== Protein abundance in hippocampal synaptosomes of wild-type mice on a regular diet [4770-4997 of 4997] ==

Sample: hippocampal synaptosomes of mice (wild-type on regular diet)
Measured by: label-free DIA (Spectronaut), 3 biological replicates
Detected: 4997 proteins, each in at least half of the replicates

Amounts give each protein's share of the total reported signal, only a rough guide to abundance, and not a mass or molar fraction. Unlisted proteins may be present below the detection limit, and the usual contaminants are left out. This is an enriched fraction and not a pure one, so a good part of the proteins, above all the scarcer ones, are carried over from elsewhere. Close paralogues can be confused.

Sel1l (Protein sel-1 homolog 1) [Q9Z2G6]: 2.8 ppm, annotated in: endoplasmic reticulum; Arfgef1 (Brefeldin A-inhibited guanine nucleotide-exchange protein 1) [G3X9K3]: 2.8 ppm, annotated in: cytoplasm and perinuclear region; Bag1 (BAG family molecular chaperone regulator 1) [Q60739]: 2.8 ppm, annotated in: nucleus and cytoplasm; Uxs1 (UDP-glucuronic acid decarboxylase 1) [Q91XL3]: 2.8 ppm, annotated in: Golgi; Dtnb (Dystrobrevin beta) [O70585]: 2.8 ppm, annotated in: cytoplasm and postsynaptic density; Sdf2l1 (Stromal cell-derived factor 2-like protein 1) [Q9ESP1]: 2.8 ppm, annotated in: endoplasmic reticulum; Snx19 (Sorting nexin-19) [Q6P4T1]: 2.8 ppm, annotated in: early endosome membrane and cytoplasmic vesicle membrane; Hectd1 (E3 ubiquitin-protein ligase HECTD1) [Q69ZR2]: 2.8 ppm; COA4 (Cytochrome c oxidase assembly factor 4 homolog, mitochondrial) [Q8BT51]: 2.8 ppm, annotated in: mitochondrion; Myo9a (Unconventional myosin-IXa) [Q8C170]: 2.8 ppm, annotated in: membrane and cytoplasm; Adra2a (Alpha-2A adrenergic receptor) [Q01338]: 2.7 ppm, annotated in: cell membrane; Heph (Hephaestin) [Q9Z0Z4]: 2.7 ppm, annotated in: basolateral cell membrane; Dock1 (Dedicator of cytokinesis protein 1) [Q8BUR4]: 2.7 ppm, annotated in: cytoplasm and membrane; Gdap2 (Ganglioside-induced differentiation-associated protein 2) [Q9DBL2]: 2.7 ppm; Znf330 (Zinc finger protein 330) [Q922H9]: 2.7 ppm, annotated in: nucleus and nucleolus; Fam98b (Protein FAM98B) [Q80VD1]: 2.7 ppm, annotated in: nucleus and cytoplasm; Agrn (Agrin) [A2ASQ1]: 2.7 ppm, annotated in: synapse and cell membrane; Mrps14 (Small ribosomal subunit protein uS14m) [Q9CR88]: 2.7 ppm, annotated in: mitochondrion; Bcap31 (B-cell receptor-associated protein 31) [Q61335]: 2.7 ppm, annotated in: endoplasmic reticulum; Vps37a (Vacuolar protein sorting-associated protein 37A) [Q8CHS8]: 2.7 ppm, annotated in: late endosome membrane and nucleus; Fndc10 (Fibronectin type III domain-containing protein 10) [A2A9Q0]: 2.7 ppm, annotated in: membrane; Bet1l (BET1-like protein) [O35153]: 2.7 ppm, annotated in: Golgi; Rpap3 (RNA polymerase II-associated protein 3) [Q9D706]: 2.7 ppm; Rchy1 (RING finger and CHY zinc finger domain-containing protein 1) [Q9CR50]: 2.7 ppm, annotated in: nucleus and cytoplasm; Fam13c (Protein FAM13C) [Q9DBR2]: 2.7 ppm; Stxbp4 (Syntaxin-binding protein 4) [Q9WV89]: 2.7 ppm, annotated in: cytoplasm; Nhsl1 (NHS-like protein 1) [Q8CAF4]: 2.7 ppm.
Klhdc7a (Kelch domain-containing protein 7A) [A2APT9]: 2.7 ppm, annotated in: membrane; Tmem100 (Transmembrane protein 100) [Q9CQG9]: 2.6 ppm, annotated in: cell membrane and membrane; Gulp1 (PTB domain-containing engulfment adapter protein 1) [Q8K2A1]: 2.6 ppm, annotated in: cytoplasm; Gtpbp3 (5-taurinomethyluridine-[tRNA] synthase subunit GTPB3, mitochondrial) [Q923K4]: 2.6 ppm, annotated in: mitochondrion; Kank4 (KN motif and ankyrin repeat domain-containing protein 4) [Q6P9J5]: 2.6 ppm, annotated in: cytoplasm; Hycc1 (Hyccin) [Q6P9N1]: 2.6 ppm, annotated in: cytoplasm and cytosol; Fam185a (Protein FAM185A) [Q7TPD2]: 2.6 ppm; Phka1 (Phosphorylase b kinase regulatory subunit alpha, skeletal muscle isoform) [P18826]: 2.6 ppm, annotated in: cell membrane; Ttc38 (Tetratricopeptide repeat protein 38) [A3KMP2]: 2.6 ppm; Reln (Reelin) [Q60841]: 2.6 ppm, annotated in: secreted and extracellular space; Mapk11 (Mitogen-activated protein kinase 11) [Q9WUI1]: 2.6 ppm, annotated in: cytoplasm and nucleus; Tax1bp3 (Tax1-binding protein 3) [Q9DBG9]: 2.6 ppm, annotated in: cytoplasm and nucleus; Odr4 (Protein odr-4 homolog) [Q4PJX1]: 2.6 ppm, annotated in: membrane; Ano3 (Anoctamin-3) [A2AHL1]: 2.6 ppm, annotated in: cell membrane; Slc25a35 (Solute carrier family 25 member 35) [Q5SWT3]: 2.5 ppm, annotated in: mitochondrion; Tmem266 (Transmembrane protein 266) [Q8BZB3]: 2.5 ppm, annotated in: cell projection and dendrite; Tmem25 (Transmembrane protein 25) [Q9DCF1]: 2.5 ppm, annotated in: late endosome and lysosome; Lrtm2 (Leucine-rich repeat and transmembrane domain-containing protein 2) [Q8BGX3]: 2.5 ppm, annotated in: membrane; Ndufaf6 (NADH dehydrogenase (ubiquinone) complex I, assembly factor 6) [A2AIL4]: 2.5 ppm, annotated in: mitochondrion; Tnfaip8l3 (Tumor necrosis factor alpha-induced protein 8-like protein 3) [Q3TBL6]: 2.5 ppm, annotated in: cytoplasm and cell membrane; Sike1 (Suppressor of IKBKE 1) [Q9CPR7]: 2.5 ppm, annotated in: cytoplasm; Dock2 (Dedicator of cytokinesis protein 2) [Q8C3J5]: 2.5 ppm, annotated in: endomembrane system and cytoplasm; Cdk5r2 (Cyclin-dependent kinase 5 activator 2) [O35926]: 2.5 ppm, annotated in: cell membrane; Fkbpl (FK506-binding protein-like) [O35450]: 2.5 ppm; Bcar3 (Breast cancer anti-estrogen resistance protein 3 homolog) [Q9QZK2]: 2.5 ppm, annotated in: cytoplasm and cell junction; Ireb2 (Iron-responsive element-binding protein 2) [Q811J3]: 2.5 ppm, annotated in: cytoplasm; Golt1b (Vesicle transport protein GOT1B) [Q9CR60]: 2.5 ppm, annotated in: Golgi.
Cyp2s1 (Cytochrome P450 2S1) [Q9DBX6]: 2.5 ppm, annotated in: endoplasmic reticulum and microsome membrane; Plpp4 (Phospholipid phosphatase 4) [Q0VBU9]: 2.4 ppm, annotated in: membrane; Stk25 (Serine/threonine-protein kinase 25) [Q9Z2W1]: 2.4 ppm, annotated in: cytoplasm and Golgi; Nav3 (Neuron navigator 3) [Q80TN7]: 2.4 ppm, annotated in: nucleus; Phactr4 (Phosphatase and actin regulator 4) [Q501J7]: 2.4 ppm, annotated in: cytoplasm and cell projection; Hnrnpa3 (Heterogeneous nuclear ribonucleoprotein A3) [Q8BG05]: 2.4 ppm, annotated in: nucleus; Tbr1 (T-box brain protein 1) [Q64336]: 2.4 ppm, annotated in: nucleus; Tmem135 (Transmembrane protein 135) [Q9CYV5]: 2.4 ppm, annotated in: mitochondrion and peroxisome; Rftn1 (Raftlin) [Q6A0D4]: 2.4 ppm, annotated in: cell membrane and cytoplasm; Pex1 (Peroxisomal ATPase PEX1) [Q5BL07]: 2.4 ppm, annotated in: cytoplasm and cytosol; Anapc7 (Anaphase-promoting complex subunit 7) [Q9WVM3]: 2.4 ppm, annotated in: cytoplasm and cytoskeleton; Myo1c (Unconventional myosin-Ic) [Q9WTI7]: 2.4 ppm, annotated in: cytoplasm and nucleus; Bbs1 (BBSome complex member BBS1) [Q3V3N7]: 2.4 ppm, annotated in: cell projection and cilium membrane; Plxdc1 (Plexin domain-containing protein 1) [Q91ZV7]: 2.4 ppm, annotated in: cell membrane and cell junction; Cldn10 (Claudin-10) [Q9Z0S6]: 2.4 ppm, annotated in: cell junction and tight junction; Il17ra (Interleukin-17 receptor A) [Q60943]: 2.4 ppm, annotated in: cell membrane; Gla (Alpha-galactosidase A) [P51569]: 2.3 ppm, annotated in: lysosome; Kcmf1 (E3 ubiquitin-protein ligase KCMF1) [Q80UY2]: 2.3 ppm, annotated in: cytoplasm and late endosome; Tbc1d7 (TBC1 domain family member 7) [Q9D0K0]: 2.3 ppm, annotated in: lysosome and cytoplasmic vesicle; Sdsl (Serine dehydratase-like) [Q8R238]: 2.3 ppm; Sgsm2 (Small G protein signaling modulator 2) [Q80U12]: 2.3 ppm, annotated in: cytoplasm and melanosome; Cntn5 (Contactin-5) [P68500]: 2.3 ppm, annotated in: cell membrane; Chrm2 (Muscarinic acetylcholine receptor M2) [Q9ERZ4]: 2.3 ppm, annotated in: cell membrane and postsynaptic cell membrane; Chrna4 (Neuronal acetylcholine receptor subunit alpha-4) [O70174]: 2.3 ppm, annotated in: synaptic cell membrane and cell membrane; Pacs2 (Phosphofurin acidic cluster sorting protein 2) [Q3V3Q7]: 2.3 ppm, annotated in: endoplasmic reticulum and mitochondrion; Ighm (Immunoglobulin heavy constant mu) [P01872]: 2.3 ppm, annotated in: secreted and cell membrane; Palm3 (Paralemmin-3) [A2TJV2]: 2.3 ppm, annotated in: cytoplasm and cell membrane.
Pak6 (Serine/threonine-protein kinase PAK 6) [Q3ULB5]: 2.3 ppm, annotated in: cytoplasm and nucleus; Zswim8 (Zinc finger SWIM domain-containing protein 8) [Q3UHH1]: 2.2 ppm, annotated in: cytoplasm and cytosol; Grb14 (Growth factor receptor-bound protein 14) [Q9JLM9]: 2.2 ppm, annotated in: cytoplasm and endosome membrane; Sec16a (Protein transport protein Sec16A) [E9QAT4]: 2.2 ppm, annotated in: endoplasmic reticulum and Golgi; Vhl (von Hippel-Lindau disease tumor suppressor) [P40338]: 2.2 ppm, annotated in: cytoplasm and cell membrane; Dhx36 (ATP-dependent DNA/RNA helicase DHX36) [Q8VHK9]: 2.2 ppm, annotated in: nucleus and cytoplasm; Vash1 (Tubulinyl-Tyr carboxypeptidase 1) [Q8C1W1]: 2.2 ppm, annotated in: cytoplasm and secreted; Ggact (Gamma-glutamylaminecyclotransferase) [Q923B0]: 2.2 ppm; Atxn3 (Ataxin-3) [Q9CVD2]: 2.2 ppm, annotated in: nucleus and lysosome; Ubxn7 (UBX domain-containing protein 7) [Q6P5G6]: 2.2 ppm, annotated in: nucleus; Ccdc120 (Coiled-coil domain-containing protein 120) [A2AEV7]: 2.2 ppm, annotated in: cytoplasm and cytoskeleton; Man2b1 (Lysosomal alpha-mannosidase) [O09159]: 2.2 ppm, annotated in: lysosome; Mgst1 (Microsomal glutathione S-transferase 1) [Q91VS7]: 2.2 ppm, annotated in: endoplasmic reticulum and mitochondrion; Itpr2 (Inositol 1,4,5-trisphosphate-gated calcium channel ITPR2) [Q9Z329]: 2.2 ppm, annotated in: endoplasmic reticulum and cytoplasmic vesicle; Tmod3 (Tropomodulin-3) [Q9JHJ0]: 2.2 ppm, annotated in: cytoplasm and cytoskeleton; Prkra (Interferon-inducible double-stranded RNA-dependent protein kinase activator A) [Q9WTX2]: 2.2 ppm, annotated in: cytoplasm and perinuclear region; Mrpl9 (Large ribosomal subunit protein bL9m) [Q99N94]: 2.2 ppm, annotated in: mitochondrion; Nek4 (Serine/threonine-protein kinase Nek4) [Q9Z1J2]: 2.1 ppm, annotated in: cytoplasm and cell projection; Tnrc6b (Trinucleotide repeat-containing gene 6B protein) [Q8BKI2]: 2.1 ppm, annotated in: cytoplasm and p-body; Git2 (ARF GTPase-activating protein GIT2) [Q9JLQ2]: 2.1 ppm; Ptpro (Receptor-type tyrosine-protein phosphatase O) [E9Q612]: 2.1 ppm, annotated in: membrane; Isoc2b (Isochorismatase domain-containing protein 2B) [Q9DCC7]: 2.1 ppm, annotated in: cytoplasm and nucleus; Nr3c1 (Glucocorticoid receptor) [P06537]: 2.1 ppm, annotated in: cytoplasm and nucleus; Igf2r (Cation-independent mannose-6-phosphate receptor) [Q07113]: 2.1 ppm, annotated in: Golgi and endosome membrane; Zc3h15 (Zinc finger CCCH domain-containing protein 15) [Q3TIV5]: 2.1 ppm, annotated in: cytoplasm and nucleus; Lsm14a (Protein LSM14 homolog A) [Q8K2F8]: 2.1 ppm, annotated in: cytoplasm and p-body; Cdc23 (Cell division cycle protein 23 homolog) [Q8BGZ4]: 2.1 ppm.
Clec16a (Protein CLEC16A) [Q80U30]: 2.1 ppm, annotated in: endosome membrane and lysosome; B3galt6 (Beta-1,3-galactosyltransferase 6) [Q91Z92]: 2.1 ppm, annotated in: Golgi; Cox11 (Cytochrome c oxidase assembly protein COX11, mitochondrial) [Q6P8I6]: 2.1 ppm, annotated in: mitochondrion; Prcp (Lysosomal Pro-X carboxypeptidase) [Q7TMR0]: 2.1 ppm, annotated in: lysosome; N4bp1 (NEDD4-binding protein 1) [Q6A037]: 2.1 ppm, annotated in: cytoplasm and cytosol; Insyn2a (Inhibitory synaptic factor 2A) [Q3USH1]: 2.1 ppm, annotated in: postsynaptic density; Spag1 (Sperm-associated antigen 1) [Q80ZX8]: 2.1 ppm, annotated in: cytoplasm and dynein axonemal particle; Elapor1 (Endosome/lysosome-associated apoptosis and autophagy regulator 1) [A2AFS3]: 2.1 ppm, annotated in: cell membrane and late endosome membrane; Slc10a4 (Sodium/bile acid cotransporter 4) [Q3UEZ8]: 2.1 ppm, annotated in: cell membrane; Cep41 (Centrosomal protein of 41 kDa) [Q99NF3]: 2.1 ppm, annotated in: cytoplasm and cytoskeleton; Bin2 (Bridging integrator 2) [D3Z6Q9]: 2 ppm, annotated in: cytoplasm and cell projection; Pir (Pirin) [Q9D711]: 2 ppm, annotated in: nucleus and cytoplasm; Trpc4 (Short transient receptor potential channel 4) [Q9QUQ5]: 2 ppm, annotated in: cell membrane; Spns2 (Sphingosine-1-phosphate transporter SPNS2) [Q91VM4]: 2 ppm, annotated in: cell membrane and endosome membrane; Cux1 (Protein CASP) [P70403]: 2 ppm, annotated in: Golgi; Dok6 (Docking protein 6) [Q2MHE5]: 2 ppm; Nemf (Ribosome quality control complex subunit NEMF) [Q8CCP0]: 2 ppm, annotated in: cytoplasm and cytosol; Mcub (Calcium uniporter regulatory subunit MCUb, mitochondrial) [Q810S1]: 2 ppm, annotated in: mitochondrion; Stau1 (Double-stranded RNA-binding protein Staufen homolog 1) [Q9Z108]: 2 ppm, annotated in: cytoplasm and rough endoplasmic reticulum; Kifc2 (Kinesin-like protein KIFC2) [O08672]: 2 ppm, annotated in: cytoplasm and cytoskeleton; Eml6 (Echinoderm microtubule-associated protein-like 6) [Q5SQM0]: 2 ppm, annotated in: cytoplasm and cytoskeleton; Prkag1 (5'-AMP-activated protein kinase subunit gamma-1) [O54950]: 1.9 ppm; Tm9sf1 (Transmembrane 9 superfamily member 1) [Q9DBU0]: 1.9 ppm, annotated in: lysosome and cytoplasmic vesicle; Gigyf2 (GRB10-interacting GYF protein 2) [Q6Y7W8]: 1.9 ppm; Npl (N-acetylneuraminate lyase) [Q9DCJ9]: 1.9 ppm, annotated in: cytoplasm; Abcb6 (ATP-binding cassette sub-family B member 6) [Q9DC29]: 1.9 ppm, annotated in: cell membrane and mitochondrion; Hnrnpa1 (Heterogeneous nuclear ribonucleoprotein A1) [P49312]: 1.9 ppm, annotated in: nucleus and cytoplasm.
Dmac2 (Distal membrane-arm assembly complex protein 2) [Q9D7K5]: 1.9 ppm, annotated in: mitochondrion; Stk16 (Serine/threonine-protein kinase 16) [O88697]: 1.9 ppm, annotated in: cytoplasm and perinuclear region; Tpst1 (Protein-tyrosine sulfotransferase 1) [O70281]: 1.9 ppm, annotated in: Golgi; Map3k4 (Mitogen-activated protein kinase kinase kinase 4) [O08648]: 1.9 ppm, annotated in: cytoplasm and perinuclear region; Gstt3 (Glutathione S-transferase theta-3) [Q99L20]: 1.8 ppm, annotated in: cytoplasm; Ptp4a3 (Protein tyrosine phosphatase type IVA 3) [Q9D658]: 1.8 ppm, annotated in: cell membrane and early endosome; Ppip5k2 (Inositol hexakisphosphate and diphosphoinositol-pentakisphosphate kinase 2) [Q6ZQB6]: 1.8 ppm, annotated in: cytoplasm and cytosol; Rusc1 (AP-4 complex accessory subunit RUSC1) [Q8BG26]: 1.8 ppm, annotated in: cytoplasm and nucleus; Gga2 (ADP-ribosylation factor-binding protein GGA2) [Q6P5E6]: 1.8 ppm, annotated in: Golgi and endosome membrane; Dcps (m7GpppX diphosphatase) [Q9DAR7]: 1.8 ppm, annotated in: cytoplasm and nucleus; Rcan2 (Calcipressin-2) [Q9JHG2]: 1.8 ppm; Mest (Mesoderm-specific transcript protein) [Q07646]: 1.8 ppm, annotated in: endoplasmic reticulum; Slc35f3 (Solute carrier family 35 member F3) [Q1LZI2]: 1.8 ppm, annotated in: membrane; Mrpl51 (Large ribosomal subunit protein mL51) [Q9CPY1]: 1.8 ppm, annotated in: mitochondrion; Nrip3 (Nuclear receptor-interacting protein 3) [Q9JJR9]: 1.8 ppm; Arhgef10l (Rho guanine nucleotide exchange factor 10-like protein) [A2AWP8]: 1.7 ppm, annotated in: cytoplasm; Smg1 (Serine/threonine-protein kinase SMG1) [Q8BKX6]: 1.7 ppm, annotated in: nucleus and cytoplasm; Smg5 (Nonsense-mediated mRNA decay factor SMG5) [Q6ZPY2]: 1.7 ppm, annotated in: cytoplasm and nucleus; Slc6a13 (Sodium- and chloride-dependent GABA transporter 2) [P31649]: 1.7 ppm, annotated in: cell membrane and basolateral cell membrane; Dalrd3 (DALR anticodon-binding domain-containing protein 3) [Q6PJN8]: 1.7 ppm; Dcaf11 (DDB1- and CUL4-associated factor 11) [Q91VU6]: 1.7 ppm; Rbm14 (RNA-binding protein 14) [Q8C2Q3]: 1.7 ppm, annotated in: nucleus and nucleolus; Serpinb1b (Leukocyte elastase inhibitor B) [Q8VHP7]: 1.7 ppm, annotated in: cytoplasm; Npepl1 (Probable aminopeptidase NPEPL1) [Q6NSR8]: 1.6 ppm; Hmbs (Porphobilinogen deaminase) [P22907]: 1.6 ppm, annotated in: cytoplasm and cytosol; Entrep2 (Protein ENTREP2) [Q6A044]: 1.6 ppm, annotated in: membrane; Vmp1 (Vacuole membrane protein 1) [Q99KU0]: 1.6 ppm, annotated in: endoplasmic reticulum and cell membrane.
Erlin1 (Erlin-1) [Q91X78]: 1.6 ppm, annotated in: endoplasmic reticulum; Alk (ALK tyrosine kinase receptor) [P97793]: 1.6 ppm, annotated in: cell membrane; Abcc5 (ATP-binding cassette sub-family C member 5) [Q9R1X5]: 1.6 ppm, annotated in: basolateral cell membrane and Golgi; Snx13 (Sorting nexin-13) [Q6PHS6]: 1.6 ppm, annotated in: early endosome membrane; Rspry1 (RING finger and SPRY domain-containing protein 1) [Q8BVR6]: 1.6 ppm, annotated in: secreted; N4bp3 (NEDD4-binding protein 3) [Q8C7U1]: 1.5 ppm, annotated in: cytoplasmic vesicle and cell projection; Nacad (NAC-alpha domain-containing protein 1) [Q5SWP3]: 1.5 ppm, annotated in: cytoplasm and nucleus; Dcp1a (mRNA-decapping enzyme 1A) [Q91YD3]: 1.5 ppm, annotated in: cytoplasm and p-body; Fhip1b (FHF complex subunit HOOK-interacting protein 1B) [Q3U2I3]: 1.5 ppm; Unc13c (Protein unc-13 homolog C) [Q8K0T7]: 1.5 ppm, annotated in: cytoplasm and membrane; Pi4kb (Phosphatidylinositol 4-kinase beta) [Q8BKC8]: 1.5 ppm, annotated in: endomembrane system and mitochondrion; Lsm11 (U7 snRNA-associated Sm-like protein LSm11) [Q8BUV6]: 1.5 ppm, annotated in: nucleus; Dapk3 (Death-associated protein kinase 3) [O54784]: 1.5 ppm, annotated in: nucleus and pml body; Nrg2 (Pro-neuregulin-2, membrane-bound isoform) [P56974]: 1.5 ppm, annotated in: cell membrane and secreted; Ubr1 (E3 ubiquitin-protein ligase UBR1) [O70481]: 1.5 ppm, annotated in: cytoplasm and cytosol; Slc6a6 (Sodium- and chloride-dependent taurine transporter) [O35316]: 1.5 ppm, annotated in: cell membrane; Nalcn (Sodium leak channel NALCN) [Q8BXR5]: 1.4 ppm, annotated in: cell membrane; Foxo3 (Forkhead box protein O3) [Q9WVH4]: 1.4 ppm, annotated in: cytoplasm and cytosol; Rnf149 (E3 ubiquitin-protein ligase RNF149) [Q3U2C5]: 1.4 ppm, annotated in: membrane; Plekha7 (Pleckstrin homology domain-containing family A member 7) [Q3UIL6]: 1.4 ppm, annotated in: cell junction and adherens junction; Fndc3a (Fibronectin type-III domain-containing protein 3A) [Q8BX90]: 1.4 ppm, annotated in: Golgi; Dlg5 (Disks large homolog 5) [E9Q9R9]: 1.4 ppm, annotated in: cell junction and cell membrane; Mboat2 (Membrane-bound glycerophospholipid O-acyltransferase 2) [Q8R3I2]: 1.4 ppm, annotated in: endoplasmic reticulum; Lims1 (LIM and senescent cell antigen-like-containing domain protein 1) [Q99JW4]: 1.4 ppm, annotated in: cell junction and focal adhesion; Ccdc9 (Coiled-coil domain-containing protein 9) [Q8VC31]: 1.3 ppm; Apc2 (Adenomatous polyposis coli protein 2) [Q9Z1K7]: 1.3 ppm, annotated in: cytoplasm and cytoskeleton; Tbc1d1 (TBC1 domain family member 1) [Q60949]: 1.3 ppm, annotated in: nucleus.
Anxa1 (Annexin A1) [P10107]: 1.3 ppm, annotated in: nucleus and cytoplasm; Phospho1 (Phosphoethanolamine/phosphocholine phosphatase) [Q8R2H9]: 1.3 ppm, annotated in: extracellular vesicle; Mtg1 (Mitochondrial ribosome-associated GTPase 1) [Q8R2R6]: 1.3 ppm, annotated in: mitochondrion; Enpp2 (Autotaxin) [Q9R1E6]: 1.3 ppm, annotated in: secreted; Vangl2 (Vang-like protein 2) [Q91ZD4]: 1.3 ppm, annotated in: cell membrane; Tmem132d (Transmembrane protein 132D) [Q76HP3]: 1.3 ppm, annotated in: membrane; Nudt12 (NAD-capped RNA hydrolase NUDT12) [Q9DCN1]: 1.3 ppm, annotated in: cytoplasm and peroxisome; Ctif (CBP80/20-dependent translation initiation factor) [Q6PEE2]: 1.2 ppm, annotated in: cytoplasm and perinuclear region; Tmem151b (Transmembrane protein 151B) [Q68FE7]: 1.2 ppm, annotated in: membrane; Tma7 (Translation machinery-associated protein 7) [Q8K003]: 1.2 ppm; Fcer1g (High affinity immunoglobulin epsilon receptor subunit gamma) [P20491]: 1.2 ppm, annotated in: cell membrane; Plekhm2 (Pleckstrin homology domain-containing family M member 2) [Q80TQ5]: 1.2 ppm, annotated in: cytoplasm and lysosome; Slc38a2 (Sodium-coupled neutral amino acid symporter 2) [Q8CFE6]: 1.2 ppm, annotated in: cell membrane; Atxn2 (Ataxin-2) [O70305]: 1.2 ppm, annotated in: cytoplasm; Abca1 (Phospholipid-transporting ATPase ABCA1) [P41233]: 1.2 ppm, annotated in: cell membrane and endosome; Chadl (Chondroadherin-like protein) [E9Q7T7]: 1.1 ppm, annotated in: secreted and extracellular space; Anapc1 (Anaphase-promoting complex subunit 1) [P53995]: 1.1 ppm; Dvl3 (Segment polarity protein dishevelled homolog DVL-3) [Q61062]: 1.1 ppm, annotated in: cytoplasm; Tpgs2 (Tubulin polyglutamylase complex subunit 2) [Q66JT5]: 1.1 ppm, annotated in: cytoplasm and cytoskeleton; Nfx1 (Transcriptional repressor NF-X1) [B1AY10]: 1.1 ppm, annotated in: nucleus; Trabd (TraB domain-containing protein) [Q99JY4]: 1.1 ppm; Dhx57 (Putative ATP-dependent RNA helicase DHX57) [Q6P5D3]: 1 ppm; Szt2 (KICSTOR complex protein SZT2) [A2A9C3]: 0.94 ppm, annotated in: lysosome and peroxisome; Shroom1 (Protein Shroom1) [Q5SX79]: 0.93 ppm, annotated in: cytoplasm and cytoskeleton; Large1 (Xylosyl- and glucuronyltransferase LARGE1) [Q9Z1M7]: 0.92 ppm, annotated in: Golgi; Mtmr3 (Phosphatidylinositol-3,5-bisphosphate 3-phosphatase MTMR3) [Q8K296]: 0.92 ppm, annotated in: cytoplasm and cytosol; Pcbp3 (Poly(rC)-binding protein 3) [P57722]: 0.88 ppm, annotated in: cytoplasm.
Ugt8 (2-hydroxyacylsphingosine 1-beta-galactosyltransferase) [Q64676]: 0.86 ppm, annotated in: membrane and endoplasmic reticulum; Yipf6 (Protein YIPF6) [Q8BR70]: 0.86 ppm, annotated in: Golgi; Cp (Ceruloplasmin) [Q61147]: 0.79 ppm, annotated in: secreted; Usp54 (Ubiquitin carboxyl-terminal hydrolase 54) [Q8BL06]: 0.76 ppm; Thg1l (Probable tRNA(His) guanylyltransferase) [Q9CY52]: 0.63 ppm, annotated in: cytoplasm and mitochondrion; Zfand5 (AN1-type zinc finger protein 5) [O88878]: 0.61 ppm, annotated in: cytoplasm; Ninj1 (Ninjurin-1) [O70131]: 0.51 ppm, annotated in: cell membrane and synaptic cell membrane; Ascc2 (Activating signal cointegrator 1 complex subunit 2) [Q91WR3]: 0.48 ppm, annotated in: nucleus; Sumo2 (Small ubiquitin-related modifier 2) [P61957]: 0.41 ppm, annotated in: nucleus and pml body; Papss2 (Bifunctional 3'-phosphoadenosine 5'-phosphosulfate synthase 2) [O88428]: 0.38 ppm; Gpr22 (G-protein coupled receptor 22) [Q8BZL4]: 0.36 ppm, annotated in: cell membrane; Ldlr (Low-density lipoprotein receptor) [P35951]: 0.35 ppm, annotated in: cell membrane and membrane.